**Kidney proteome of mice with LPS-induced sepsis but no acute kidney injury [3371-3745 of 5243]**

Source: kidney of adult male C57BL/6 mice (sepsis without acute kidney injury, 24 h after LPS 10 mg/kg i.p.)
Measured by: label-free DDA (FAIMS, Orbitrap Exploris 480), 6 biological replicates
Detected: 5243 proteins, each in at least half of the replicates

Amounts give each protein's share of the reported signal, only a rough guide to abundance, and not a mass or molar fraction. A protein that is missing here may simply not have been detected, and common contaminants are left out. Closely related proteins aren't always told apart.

| rank | symbol | description | abundance (ppm) |
| --- | --- | --- | --- |
| 3371 | Pithd1 | PITH domain-containing protein 1 | 12 |
| 3372 | Cpd | Carboxypeptidase D | 12 |
| 3373 | Tap2 | Antigen peptide transporter 2 | 12 |
| 3374 | Trmt10c | tRNA methyltransferase 10 homolog C | 12 |
| 3375 | Plau | Urokinase-type plasminogen activator | 12 |
| 3376 | Tnpo3 | Transportin-3 | 12 |
| 3377 | Lsm3 | U6 snRNA-associated Sm-like protein LSm3 | 12 |
| 3378 | Mrpl15 | Large ribosomal subunit protein uL15m | 12 |
| 3379 | Mrc2 | C-type mannose receptor 2 | 12 |
| 3380 | Chmp1b1 | Charged multivesicular body protein 1B1 | 12 |
| 3381 | Pars2 | Probable proline--tRNA ligase, mitochondrial | 12 |
| 3382 | Dpy30 | Protein dpy-30 homolog | 12 |
| 3383 | Eny2 | Transcription and mRNA export factor ENY2 | 12 |
| 3384 | Ankrd28 | Serine/threonine-protein phosphatase 6 regulatory ankyrin repeat subunit A | 12 |
| 3385 | Cmc1 | COX assembly mitochondrial protein homolog | 12 |
| 3386 | Itgb8 | Integrin beta-8 | 12 |
| 3387 | Mgat1 | Alpha-1,3-mannosyl-glycoprotein 2-beta-N-acetylglucosaminyltransferase | 12 |
| 3388 | Mrpl16 | Large ribosomal subunit protein uL16m | 12 |
| 3389 | Rbx1 | E3 ubiquitin-protein ligase RBX1 | 12 |
| 3390 | Fnta | Protein farnesyltransferase/geranylgeranyltransferase type-1 subunit alpha | 11 |
| 3391 | Alg2 | Alpha-1,3/1,6-mannosyltransferase ALG2 | 11 |
| 3392 | Kif1c | Kinesin-like protein KIF1C | 11 |
| 3393 | Unc119b | Protein unc-119 homolog B | 11 |
| 3394 | Ufd1 | Ubiquitin recognition factor in ER-associated degradation protein 1 | 11 |
| 3395 | Wdr13 | WD repeat-containing protein 13 | 11 |
| 3396 | Ate1 | Arginyl-tRNA--protein transferase 1 | 11 |
| 3397 | Prpf38a | Pre-mRNA-splicing factor 38A | 11 |
| 3398 | Slc12a9 | Solute carrier family 12 member 9 | 11 |
| 3399 | Smim12 | Small integral membrane protein 12 | 11 |
| 3400 | Pnkd | Probable thioesterase PNKD | 11 |
| 3401 | Cog7 | Conserved oligomeric Golgi complex subunit 7 | 11 |
| 3402 | Psmb9 | Proteasome subunit beta type-9 | 11 |
| 3403 | Rnf14 | E3 ubiquitin-protein ligase RNF14 | 11 |
| 3404 | Dynlt3 | Dynein light chain Tctex-type 3 | 11 |
| 3405 | Ptpn9 | Tyrosine-protein phosphatase non-receptor type 9 | 11 |
| 3406 | Ces1 | Liver carboxylesterase 1 | 11 |
| 3407 | Nup58 | Nucleoporin p58/p45 | 11 |
| 3408 | Cdh5 | Cadherin-5 | 11 |
| 3409 | Pank1 | Pantothenate kinase 1 | 11 |
| 3410 | Dctn5 | Dynactin subunit 5 | 11 |
| 3411 | Rnf40 | E3 ubiquitin-protein ligase BRE1B | 11 |
| 3412 | Slco3a1 | Solute carrier organic anion transporter family member 3A1 | 11 |
| 3413 | Ctsf | Cathepsin F | 11 |
| 3414 | Banf1 | Barrier-to-autointegration factor | 11 |
| 3415 | Ddx39a | ATP-dependent RNA helicase DDX39A | 11 |
| 3416 | Stau1 | Double-stranded RNA-binding protein Staufen homolog 1 | 11 |
| 3417 | Ptpn1 | Tyrosine-protein phosphatase non-receptor type 1 | 11 |
| 3418 | Glrx | Glutaredoxin-1 | 11 |
| 3419 | Sncg | Gamma-synuclein | 11 |
| 3420 | Relch | RAB11-binding protein RELCH | 11 |
| 3421 | Tmed1 | Transmembrane emp24 domain-containing protein 1 | 11 |
| 3422 | Lsm4 | U6 snRNA-associated Sm-like protein LSm4 | 11 |
| 3423 | Creb1 | Cyclic AMP-responsive element-binding protein 1 | 11 |
| 3424 | Sh3glb2 | Endophilin-B2 | 11 |
| 3425 | Zc3hav1 | Zinc finger CCCH-type antiviral protein 1 | 11 |
| 3426 | P01878 | Ig alpha chain C region | 11 |
| 3427 | Rabggtb | Geranylgeranyl transferase type-2 subunit beta | 11 |
| 3428 | Tmem9 | Proton-transporting V-type ATPase complex assembly regulator TMEM9 | 11 |
| 3429 | Arglu1 | Arginine and glutamate-rich protein 1 | 11 |
| 3430 | Arl8a | ADP-ribosylation factor-like protein 8A | 11 |
| 3431 | Snap47 | Synaptosomal-associated protein 47 | 11 |
| 3432 | Tmem109 | Voltage-gated monoatomic cation channel TMEM109 | 11 |
| 3433 | C8b | Complement component C8 beta chain | 11 |
| 3434 | Eml1 | Echinoderm microtubule-associated protein-like 1 | 11 |
| 3435 | Hp1bp3 | Heterochromatin protein 1-binding protein 3 | 11 |
| 3436 | Etfrf1 | Electron transfer flavoprotein regulatory factor 1 | 11 |
| 3437 | Ap3s1 | AP-3 complex subunit sigma-1 | 11 |
| 3438 | Akap10 | A-kinase anchor protein 10, mitochondrial | 11 |
| 3439 | Cars2 | Probable cysteine--tRNA ligase, mitochondrial | 11 |
| 3440 | Wdr82 | WD repeat-containing protein 82 | 11 |
| 3441 | Selenof | Selenoprotein F | 11 |
| 3442 | Ogn | Mimecan | 11 |
| 3443 | Vamp7 | Vesicle-associated membrane protein 7 | 11 |
| 3444 | Dsp | Desmoplakin | 11 |
| 3445 | Nasp | Nuclear autoantigenic sperm protein | 11 |
| 3446 | Ccdc124 | Coiled-coil domain-containing protein 124 | 11 |
| 3447 | Srr | Serine racemase | 11 |
| 3448 | Trappc2l | Trafficking protein particle complex subunit 2-like protein | 11 |
| 3449 | Pex26 | Peroxisome assembly protein 26 | 11 |
| 3450 | Fhod1 | FH1/FH2 domain-containing protein 1 | 11 |
| 3451 | Abcf3 | ATP-binding cassette sub-family F member 3 | 11 |
| 3452 | Mrps21 | Small ribosomal subunit protein bS21m | 11 |
| 3453 | Hbs1l | HBS1-like protein | 11 |
| 3454 | Ubqln2 | Ubiquilin-2 | 11 |
| 3455 | Nudt9 | ADP-ribose pyrophosphatase, mitochondrial | 11 |
| 3456 | Snca | Alpha-synuclein | 11 |
| 3457 | Aifm2 | Ferroptosis suppressor protein 1 | 11 |
| 3458 | Pdzd11 | PDZ domain-containing protein 11 | 11 |
| 3459 | Ciao3 | Cytosolic iron-sulfur assembly component 3 | 11 |
| 3460 | Scgb1a1 | Uteroglobin | 11 |
| 3461 | Nemf | Ribosome quality control complex subunit NEMF | 11 |
| 3462 | Lmf2 | Lipase maturation factor 2 | 11 |
| 3463 | Vps50 | Syndetin | 11 |
| 3464 | Ppp1r12b | Protein phosphatase 1 regulatory subunit 12B | 11 |
| 3465 | Lyrm7 | Complex III assembly factor LYRM7 | 11 |
| 3466 | Commd2 | COMM domain-containing protein 2 | 11 |
| 3467 | Qrsl1 | Glutamyl-tRNA(Gln) amidotransferase subunit A, mitochondrial | 11 |
| 3468 | Mrpl54 | Large ribosomal subunit protein mL54 | 11 |
| 3469 | Fam91a1 | Protein FAM91A1 | 11 |
| 3470 | Uqcc3 | Ubiquinol-cytochrome-c reductase complex assembly factor 3 | 11 |
| 3471 | Bst1 | ADP-ribosyl cyclase/cyclic ADP-ribose hydrolase 2 | 11 |
| 3472 | Tm9sf1 | Transmembrane 9 superfamily member 1 | 11 |
| 3473 | Rhod | Rho-related GTP-binding protein RhoD | 11 |
| 3474 | Rnf114 | E3 ubiquitin-protein ligase RNF114 | 11 |
| 3475 | Papln | Papilin | 11 |
| 3476 | Top3b | DNA topoisomerase 3-beta-1 | 10 |
| 3477 | Enpp6 | Glycerophosphocholine cholinephosphodiesterase ENPP6 | 10 |
| 3478 | Mrpl46 | Large ribosomal subunit protein mL46 | 10 |
| 3479 | Erlin1 | Erlin-1 | 10 |
| 3480 | Rab27a | Ras-related protein Rab-27A | 10 |
| 3481 | Nub1 | NEDD8 ultimate buster 1 | 10 |
| 3482 | Rpl36a | Large ribosomal subunit protein eL42 | 10 |
| 3483 | Trappc1 | Trafficking protein particle complex subunit 1 | 10 |
| 3484 | Fastkd2 | FAST kinase domain-containing protein 2, mitochondrial | 10 |
| 3485 | Slc22a4 | Solute carrier family 22 member 4 | 10 |
| 3486 | Larp4 | La-related protein 4 | 10 |
| 3487 | Ubfd1 | Ubiquitin domain-containing protein UBFD1 | 10 |
| 3488 | Rbm22 | Pre-mRNA-splicing factor RBM22 | 10 |
| 3489 | Wdr7 | WD repeat-containing protein 7 | 10 |
| 3490 | Mtmr12 | Myotubularin-related protein 12 | 10 |
| 3491 | Palm3 | Paralemmin-3 | 10 |
| 3492 | Adcy6 | Adenylate cyclase type 6 | 10 |
| 3493 | Mad1l1 | Mitotic spindle assembly checkpoint protein MAD1 | 10 |
| 3494 | Emc3 | ER membrane protein complex subunit 3 | 10 |
| 3495 | C1qc | Complement C1q subcomponent subunit C | 10 |
| 3496 | P01750 | Ig heavy chain V region 102 | 10 |
| 3497 | Golph3 | Golgi phosphoprotein 3 | 10 |
| 3498 | Cog5 | Conserved oligomeric Golgi complex subunit 5 | 10 |
| 3499 | Tra2a | Transformer-2 protein homolog alpha | 10 |
| 3500 | Znf207 | BUB3-interacting and GLEBS motif-containing protein ZNF207 | 10 |
| 3501 | Bltp3b | Bridge-like lipid transfer protein family member 3B | 10 |
| 3502 | Ccz1 | Vacuolar fusion protein CCZ1 homolog | 10 |
| 3503 | Cd74 | H-2 class II histocompatibility antigen gamma chain | 10 |
| 3504 | Nectin3 | Nectin-3 | 10 |
| 3505 | Atp2a3 | Sarcoplasmic/endoplasmic reticulum calcium ATPase 3 | 10 |
| 3506 | Mast4 | Microtubule-associated serine/threonine-protein kinase 4 | 10 |
| 3507 | Yap1 | Transcriptional coactivator YAP1 | 10 |
| 3508 | Bpnt2 | Golgi-resident adenosine 3',5'-bisphosphate 3'-phosphatase | 10 |
| 3509 | Ciao2b | Cytosolic iron-sulfur assembly component 2B | 10 |
| 3510 | Dip2a | Disco-interacting protein 2 homolog A | 10 |
| 3511 | Adi1 | Acireductone dioxygenase | 10 |
| 3512 | Pttg1ip | Pituitary tumor-transforming gene 1 protein-interacting protein | 10 |
| 3513 | Septin8 | Septin-8 | 10 |
| 3514 | Aldh1a7 | Aldehyde dehydrogenase, cytosolic 1 | 10 |
| 3515 | Isoc2b | Isochorismatase domain-containing protein 2B | 10 |
| 3516 | Postn | Periostin | 10 |
| 3517 | Os9 | Protein OS-9 | 10 |
| 3518 | Serpinb8 | Serpin B8 | 10 |
| 3519 | Raver1 | Ribonucleoprotein PTB-binding 1 | 10 |
| 3520 | Hdgfl3 | Hepatoma-derived growth factor-related protein 3 | 10 |
| 3521 | P04940 | Ig kappa chain V-VI region NQ2-17.4.1 | 10 |
| 3522 | Wdr72 | WD repeat-containing protein 72 | 10 |
| 3523 | Washc1 | WASH complex subunit 1 | 10 |
| 3524 | Cnpy3 | Protein canopy homolog 3 | 10 |
| 3525 | Rogdi | Protein rogdi homolog | 10 |
| 3526 | Thoc1 | THO complex subunit 1 | 10 |
| 3527 | Mup1 | Major urinary protein 1 | 10 |
| 3528 | Sdhaf2 | Succinate dehydrogenase assembly factor 2, mitochondrial | 10 |
| 3529 | Hint3 | Adenosine 5'-monophosphoramidase HINT3 | 10 |
| 3530 | Ppih | Peptidyl-prolyl cis-trans isomerase H | 10 |
| 3531 | Rasip1 | Ras-interacting protein 1 | 10 |
| 3532 | Ciao1 | Probable cytosolic iron-sulfur protein assembly protein CIAO1 | 10 |
| 3533 | Mcam | Cell surface glycoprotein MUC18 | 10 |
| 3534 | Psmd10 | 26S proteasome non-ATPase regulatory subunit 10 | 10 |
| 3535 | Specc1 | Cytospin-B | 9.9 |
| 3536 | Map7 | Ensconsin | 9.9 |
| 3537 | Tmem177 | Transmembrane protein 177 | 9.9 |
| 3538 | Dpp9 | Dipeptidyl peptidase 9 | 9.9 |
| 3539 | Tmem160 | Transmembrane protein 160 | 9.9 |
| 3540 | Pofut1 | GDP-fucose protein O-fucosyltransferase 1 | 9.9 |
| 3541 | Diablo | Diablo IAP-binding mitochondrial protein | 9.9 |
| 3542 | Mpdz | Multiple PDZ domain protein | 9.9 |
| 3543 | Sms | Spermine synthase | 9.9 |
| 3544 | Ntn4 | Netrin-4 | 9.9 |
| 3545 | Myo19 | Unconventional myosin-XIX | 9.8 |
| 3546 | Fdps | Farnesyl pyrophosphate synthase | 9.8 |
| 3547 | Cad | Multifunctional protein CAD | 9.8 |
| 3548 | Rdh11 | Retinol dehydrogenase 11 | 9.8 |
| 3549 | Elp3 | Elongator complex protein 3 | 9.8 |
| 3550 | Ccnt1 | Cyclin-T1 | 9.7 |
| 3551 | Clcnka | Chloride channel protein ClC-Ka | 9.7 |
| 3552 | Saa3 | Serum amyloid A-3 protein | 9.7 |
| 3553 | Bspry | B box and SPRY domain-containing protein | 9.7 |
| 3554 | Vps53 | Vacuolar protein sorting-associated protein 53 homolog | 9.7 |
| 3555 | Hhatl | Protein-cysteine N-palmitoyltransferase HHAT-like protein | 9.7 |
| 3556 | Srp14 | Signal recognition particle 14 kDa protein | 9.6 |
| 3557 | Shtn1 | Shootin-1 | 9.6 |
| 3558 | Bin1 | Myc box-dependent-interacting protein 1 | 9.6 |
| 3559 | Txlna | Alpha-taxilin | 9.6 |
| 3560 | Gna14 | Guanine nucleotide-binding protein subunit alpha-14 | 9.6 |
| 3561 | Trappc13 | Trafficking protein particle complex subunit 13 | 9.6 |
| 3562 | Chmp6 | Charged multivesicular body protein 6 | 9.6 |
| 3563 | Wbp11 | WW domain-binding protein 11 | 9.6 |
| 3564 | Tsr2 | Pre-rRNA-processing protein TSR2 homolog | 9.6 |
| 3565 | Saa1 | Serum amyloid A-1 protein | 9.6 |
| 3566 | Hcls1 | Hematopoietic lineage cell-specific protein | 9.6 |
| 3567 | Commd7 | COMM domain-containing protein 7 | 9.5 |
| 3568 | Glmp | Glycosylated lysosomal membrane protein | 9.5 |
| 3569 | Sel1l | Protein sel-1 homolog 1 | 9.5 |
| 3570 | Vars2 | Valine--tRNA ligase, mitochondrial | 9.5 |
| 3571 | Sf3b4 | Splicing factor 3B subunit 4 | 9.5 |
| 3572 | Bcas2 | Pre-mRNA-splicing factor SPF27 | 9.5 |
| 3573 | Maob | Amine oxidase [flavin-containing] B | 9.5 |
| 3574 | Ccdc127 | Coiled-coil domain-containing protein 127 | 9.5 |
| 3575 | Edf1 | Endothelial differentiation-related factor 1 | 9.5 |
| 3576 | Cstf1 | Cleavage stimulation factor subunit 1 | 9.5 |
| 3577 | Yif1b | Protein YIF1B | 9.5 |
| 3578 | Pds5a | Sister chromatid cohesion protein PDS5 homolog A | 9.5 |
| 3579 | Cdk11b | Cyclin-dependent kinase 11B | 9.4 |
| 3580 | Eif2b1 | Translation initiation factor eIF2B subunit alpha | 9.4 |
| 3581 | Igkv5-48 | Immunoglobulin kappa variable 5-48 | 9.4 |
| 3582 | Ptrhd1 | Putative peptidyl-tRNA hydrolase PTRHD1 | 9.4 |
| 3583 | Scyl1 | N-terminal kinase-like protein | 9.4 |
| 3584 | Hs1bp3 | HCLS1-binding protein 3 | 9.4 |
| 3585 | Lrrc19 | Leucine-rich repeat-containing protein 19 | 9.4 |
| 3586 | Acp2 | Lysosomal acid phosphatase | 9.4 |
| 3587 | Pex11g | Peroxisomal membrane protein 11C | 9.4 |
| 3588 | Stat2 | Signal transducer and activator of transcription 2 | 9.4 |
| 3589 | Oard1 | ADP-ribose glycohydrolase OARD1 | 9.4 |
| 3590 | Cdc16 | Cell division cycle protein 16 homolog | 9.4 |
| 3591 | Mob4 | MOB-like protein phocein | 9.4 |
| 3592 | Slc1a5 | Neutral amino acid transporter B(0) | 9.4 |
| 3593 | Tamm41 | Phosphatidate cytidylyltransferase, mitochondrial | 9.4 |
| 3594 | Erlec1 | Endoplasmic reticulum lectin 1 | 9.3 |
| 3595 | Gca | Grancalcin | 9.3 |
| 3596 | Pik3r1 | Phosphatidylinositol 3-kinase regulatory subunit alpha | 9.3 |
| 3597 | Pld3 | 5'-3' exonuclease PLD3 | 9.3 |
| 3598 | P3h2 | Prolyl 3-hydroxylase 2 | 9.3 |
| 3599 | Map2k6 | Dual specificity mitogen-activated protein kinase kinase 6 | 9.3 |
| 3600 | Arhgap24 | Rho GTPase-activating protein 24 | 9.3 |
| 3601 | Gpt2 | Alanine aminotransferase 2 | 9.3 |
| 3602 | Nras | GTPase NRas | 9.3 |
| 3603 | Fut9 | 4-galactosyl-N-acetylglucosaminide 3-alpha-L-fucosyltransferase 9 | 9.3 |
| 3604 | Polr2h | DNA-directed RNA polymerases I, II, and III subunit RPABC3 | 9.3 |
| 3605 | Tubg1 | Tubulin gamma-1 chain | 9.3 |
| 3606 | Spon1 | Spondin-1 | 9.2 |
| 3607 | Coq10b | Coenzyme Q-binding protein COQ10 homolog B, mitochondrial | 9.2 |
| 3608 | Ngly1 | Peptide-N(4)-(N-acetyl-beta-glucosaminyl)asparagine amidase | 9.2 |
| 3609 | Nelfb | Negative elongation factor B | 9.2 |
| 3610 | Uqcc1 | Ubiquinol-cytochrome c reductase complex assembly factor 1 | 9.2 |
| 3611 | Coq8b | Atypical kinase COQ8B, mitochondrial | 9.2 |
| 3612 | Dhrs7 | Dehydrogenase/reductase SDR family member 7 | 9.2 |
| 3613 | Cndp1 | Beta-Ala-His dipeptidase | 9.2 |
| 3614 | Rnmt | mRNA cap guanine-N(7) methyltransferase | 9.2 |
| 3615 | Ubxn6 | UBX domain-containing protein 6 | 9.1 |
| 3616 | Dcun1d1 | DCN1-like protein 1 | 9.1 |
| 3617 | Efemp1 | EGF-containing fibulin-like extracellular matrix protein 1 | 9.1 |
| 3618 | Atxn2 | Ataxin-2 | 9.1 |
| 3619 | Txnrd3 | Thioredoxin reductase 3 | 9.1 |
| 3620 | Srcin1 | SRC kinase signaling inhibitor 1 | 9.1 |
| 3621 | Slc44a1 | Choline transporter-like protein 1 | 9.1 |
| 3622 | Map2k4 | Dual specificity mitogen-activated protein kinase kinase 4 | 9.1 |
| 3623 | Wls | Protein wntless homolog | 9.1 |
| 3624 | Nup54 | Nuclear pore complex protein Nup54 | 9.1 |
| 3625 | H2-Q10 | H-2 class I histocompatibility antigen, Q10 alpha chain | 9.1 |
| 3626 | Nolc1 | Nucleolar and coiled-body phosphoprotein 1 | 9.1 |
| 3627 | Ubl4a | Ubiquitin-like protein 4A | 9.1 |
| 3628 | Ftcd | Formimidoyltransferase-cyclodeaminase | 9.1 |
| 3629 | Usp19 | Ubiquitin carboxyl-terminal hydrolase 19 | 9.1 |
| 3630 | Cacna2d1 | Voltage-dependent calcium channel subunit alpha-2/delta-1 | 9 |
| 3631 | Stat5b | Signal transducer and activator of transcription 5B | 9 |
| 3632 | Cog4 | Conserved oligomeric Golgi complex subunit 4 | 9 |
| 3633 | Snx17 | Sorting nexin-17 | 9 |
| 3634 | Zranb2 | Zinc finger Ran-binding domain-containing protein 2 | 9 |
| 3635 | Creg1 | Protein CREG1 | 9 |
| 3636 | Ddr1 | Epithelial discoidin domain-containing receptor 1 | 8.9 |
| 3637 | Cirbp | Cold-inducible RNA-binding protein | 8.9 |
| 3638 | Ptgr1 | Prostaglandin reductase 1 | 8.9 |
| 3639 | Isca1 | Iron-sulfur cluster assembly 1 homolog, mitochondrial | 8.9 |
| 3640 | Plin2 | Perilipin-2 | 8.9 |
| 3641 | Abhd6 | Monoacylglycerol lipase ABHD6 | 8.9 |
| 3642 | Slc31a1 | High affinity copper uptake protein 1 | 8.9 |
| 3643 | Nmrk1 | Nicotinamide riboside kinase 1 | 8.9 |
| 3644 | Plxdc2 | Plexin domain-containing protein 2 | 8.9 |
| 3645 | Bcl2l1 | Bcl-2-like protein 1 | 8.8 |
| 3646 | Glyr1 | Cytokine-like nuclear factor N-PAC | 8.8 |
| 3647 | Rell1 | RELT-like protein 1 | 8.8 |
| 3648 | Trappc5 | Trafficking protein particle complex subunit 5 | 8.8 |
| 3649 | Ppp3r1 | Calcineurin subunit B type 1 | 8.8 |
| 3650 | Strip1 | Striatin-interacting protein 1 | 8.8 |
| 3651 | Rfk | Riboflavin kinase | 8.8 |
| 3652 | Ttc19 | Tetratricopeptide repeat protein 19, mitochondrial | 8.8 |
| 3653 | Abhd12 | Lysophosphatidylserine lipase ABHD12 | 8.8 |
| 3654 | Ttc7a | Tetratricopeptide repeat protein 7A | 8.7 |
| 3655 | Ppie | Peptidyl-prolyl cis-trans isomerase E | 8.7 |
| 3656 | Wdr37 | WD repeat-containing protein 37 | 8.7 |
| 3657 | Lrrc1 | Leucine-rich repeat-containing protein 1 | 8.7 |
| 3658 | Gbp5 | Guanylate-binding protein 5 | 8.7 |
| 3659 | Mb | Myoglobin | 8.7 |
| 3660 | Ipo4 | Importin-4 | 8.7 |
| 3661 | Dusp3 | Dual specificity protein phosphatase 3 | 8.7 |
| 3662 | Smpd1 | Sphingomyelin phosphodiesterase | 8.7 |
| 3663 | Prp4k | Serine/threonine-protein kinase PRP4 homolog | 8.6 |
| 3664 | Pex3 | Peroxisomal biogenesis factor 3 | 8.6 |
| 3665 | Dnajb6 | DnaJ homolog subfamily B member 6 | 8.6 |
| 3666 | Prkd3 | Serine/threonine-protein kinase D3 | 8.6 |
| 3667 | Elac2 | Zinc phosphodiesterase ELAC protein 2 | 8.6 |
| 3668 | Galnt1 | Polypeptide N-acetylgalactosaminyltransferase 1 | 8.6 |
| 3669 | Slc12a2 | Solute carrier family 12 member 2 | 8.6 |
| 3670 | Atg5 | Autophagy protein 5 | 8.6 |
| 3671 | Ldah | Lipid droplet-associated hydrolase | 8.6 |
| 3672 | Nup50 | Nuclear pore complex protein Nup50 | 8.6 |
| 3673 | Serpinf1 | Pigment epithelium-derived factor | 8.6 |
| 3674 | Ubxn4 | UBX domain-containing protein 4 | 8.5 |
| 3675 | Ubxn7 | UBX domain-containing protein 7 | 8.5 |
| 3676 | Zzef1 | Zinc finger ZZ-type and EF-hand domain-containing protein 1 | 8.5 |
| 3677 | Tacc1 | Transforming acidic coiled-coil-containing protein 1 | 8.5 |
| 3678 | Tmem143 | Transmembrane protein 143 | 8.4 |
| 3679 | Gosr1 | Golgi SNAP receptor complex member 1 | 8.4 |
| 3680 | Fam114a2 | Protein FAM114A2 | 8.4 |
| 3681 | Luzp1 | Leucine zipper protein 1 | 8.4 |
| 3682 | Rab3gap2 | Rab3 GTPase-activating protein non-catalytic subunit | 8.4 |
| 3683 | Slc11a2 | Natural resistance-associated macrophage protein 2 | 8.4 |
| 3684 | Plekhf2 | Pleckstrin homology domain-containing family F member 2 | 8.4 |
| 3685 | H2-Q8 | H-2 class I histocompatibility antigen, Q8 alpha chain | 8.4 |
| 3686 | Nbea | Neurobeachin | 8.4 |
| 3687 | Mrps15 | Small ribosomal subunit protein uS15m | 8.4 |
| 3688 | Iap | IgE-binding protein | 8.4 |
| 3689 | Pcnp | PEST proteolytic signal-containing nuclear protein | 8.4 |
| 3690 | Hkdc1 | Hexokinase HKDC1 | 8.4 |
| 3691 | Azgp1 | Zinc-alpha-2-glycoprotein | 8.4 |
| 3692 | Mrpl14 | Large ribosomal subunit protein uL14m | 8.4 |
| 3693 | Camsap3 | Calmodulin-regulated spectrin-associated protein 3 | 8.4 |
| 3694 | Pank4 | 4'-phosphopantetheine phosphatase | 8.4 |
| 3695 | Arhgap35 | Rho GTPase-activating protein 35 | 8.4 |
| 3696 | Parp12 | Protein mono-ADP-ribosyltransferase PARP12 | 8.3 |
| 3697 | Ano10 | Anoctamin-10 | 8.3 |
| 3698 | Psmf1 | Proteasome inhibitor PI31 subunit | 8.3 |
| 3699 | Fbln1 | Fibulin-1 | 8.3 |
| 3700 | Rnaset2a | Ribonuclease T2-A | 8.3 |
| 3701 | Rexo2 | Oligoribonuclease, mitochondrial | 8.3 |
| 3702 | St14 | Suppressor of tumorigenicity 14 protein homolog | 8.3 |
| 3703 | Elp1 | Elongator complex protein 1 | 8.3 |
| 3704 | Elmo2 | Engulfment and cell motility protein 2 | 8.2 |
| 3705 | P4ha2 | Prolyl 4-hydroxylase subunit alpha-2 | 8.2 |
| 3706 | Inppl1 | Phosphatidylinositol 3,4,5-trisphosphate 5-phosphatase 2 | 8.2 |
| 3707 | Dtx3l | E3 ubiquitin-protein ligase DTX3L | 8.2 |
| 3708 | Sik3 | Serine/threonine-protein kinase SIK3 | 8.2 |
| 3709 | Micu1 | Calcium uptake protein 1, mitochondrial | 8.2 |
| 3710 | Dnm3 | Dynamin-3 | 8.2 |
| 3711 | Tmem223 | Transmembrane protein 223 | 8.2 |
| 3712 | Saraf | Store-operated calcium entry-associated regulatory factor | 8.2 |
| 3713 | Lsr | Lipolysis-stimulated lipoprotein receptor | 8.2 |
| 3714 | Cdk5 | Cyclin-dependent kinase 5 | 8.2 |
| 3715 | Smap2 | Stromal membrane-associated protein 2 | 8.1 |
| 3716 | Prkci | Protein kinase C iota type | 8.1 |
| 3717 | Map1lc3b | Microtubule-associated protein 1 light chain 3 beta | 8.1 |
| 3718 | Ap1m2 | AP-1 complex subunit mu-2 | 8.1 |
| 3719 | Zpr1 | Zinc finger protein ZPR1 | 8.1 |
| 3720 | Nhp2 | H/ACA ribonucleoprotein complex subunit 2 | 8.1 |
| 3721 | Vmp1 | Vacuole membrane protein 1 | 8.1 |
| 3722 | Nudcd2 | NudC domain-containing protein 2 | 8.1 |
| 3723 | Osbp2 | Oxysterol-binding protein 2 | 8.1 |
| 3724 | Rps24 | Small ribosomal subunit protein eS24 | 8 |
| 3725 | Gnat3 | Guanine nucleotide-binding protein G(t) subunit alpha-3 | 8 |
| 3726 | Atrx | Transcriptional regulator ATRX | 8 |
| 3727 | Rhcg | Ammonium transporter Rh type C | 8 |
| 3728 | Itsn1 | Intersectin-1 | 8 |
| 3729 | Timmdc1 | Complex I assembly factor TIMMDC1, mitochondrial | 8 |
| 3730 | Pelo | Protein pelota homolog | 8 |
| 3731 | Cdc23 | Cell division cycle protein 23 homolog | 8 |
| 3732 | Armc10 | Armadillo repeat-containing protein 10 | 8 |
| 3733 | Slc22a22 | Solute carrier family 22 member 22 | 8 |
| 3734 | Tmem70 | Transmembrane protein 70, mitochondrial | 8 |
| 3735 | Rbm10 | RNA-binding protein 10 | 8 |
| 3736 | Rela | Transcription factor p65 | 8 |
| 3737 | Strn4 | Striatin-4 | 7.9 |
| 3738 | Apoc3 | Apolipoprotein C-III | 7.9 |
| 3739 | Tmem229a | Transmembrane protein 229A | 7.9 |
| 3740 | Prom2 | Prominin-2 | 7.9 |
| 3741 | Ifi30 | Gamma-interferon-inducible lysosomal thiol reductase | 7.9 |
| 3742 | Atg7 | Ubiquitin-like modifier-activating enzyme ATG7 | 7.9 |
| 3743 | Pptc7 | Protein phosphatase PTC7 homolog | 7.9 |
| 3744 | Yif1a | Protein YIF1A | 7.9 |
| 3745 | Cdv3 | Protein CDV3 | 7.8 |